CHLRE_17g705350v5, Protein kinase domain-containing protein, Chlamydomonas reinhardtii

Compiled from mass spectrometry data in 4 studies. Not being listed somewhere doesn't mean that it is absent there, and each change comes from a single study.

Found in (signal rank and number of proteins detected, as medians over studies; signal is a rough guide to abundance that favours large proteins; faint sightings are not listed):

cultured cells	#5300 of 9200 (2 studies, 3500 to 7100)

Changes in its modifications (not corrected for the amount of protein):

S1210 phosphorylation (CHLRE_17g705350v5): Chlamydomonas reinhardtii cells grown photoautotrophically in TP medium (strains CC-124, CC-125 and CC-4375 IFT46::YFP); high light for 24 h vs normal light: 4.7x higher (n=12)
S57 phosphorylation (CHLRE_17g705350v5): Chlamydomonas reinhardtii cells; PetD ΔN vs wild type: 1.6x lower (n=4)